Fibulin-1 (FBLN1), Equus caballus

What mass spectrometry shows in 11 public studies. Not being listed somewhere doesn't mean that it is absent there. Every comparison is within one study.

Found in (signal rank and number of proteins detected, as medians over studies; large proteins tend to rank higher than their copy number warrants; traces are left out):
• synovial fluid — rank 52 of 420 (2 studies, 26 to 79)
• deep digital flexor tendon — rank 180 of 3900 (1 study)
• common digital extensor tendon — rank 210 of 3800 (1 study)
• superficial digital flexor tendon — rank 250 of 4600 (1 study)
• dental pulp — rank 130 of 880 (1 study)
• blood plasma — rank 85 of 130 (1 study)
• articular cartilage — rank 500 of 3000 (1 study)
• endometrium — rank 700 of 2000 (1 study)
• myofibroblasts — rank 1000 of 3200 (1 study)
• left atrium — rank 980 of 2800 (2 studies, 590 to 1400)
• right atrium — rank 1100 of 3000 (1 study)
• left ventricle — rank 1900 of 2700 (1 study)

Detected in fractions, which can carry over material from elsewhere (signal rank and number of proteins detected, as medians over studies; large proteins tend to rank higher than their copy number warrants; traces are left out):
• myofibroblasts, culture medium — rank 14 of 610 (1 study)
• endometrial mesenchymal stem cells, culture medium — rank 20 of 230 (1 study)
• synovial fluid, depleted of abundant proteins — rank 40 of 280 (1 study)
• co-culture, culture medium — rank 59 of 600 (1 study)
• blood plasma, depleted of abundant proteins — rank 160 of 930 (1 study)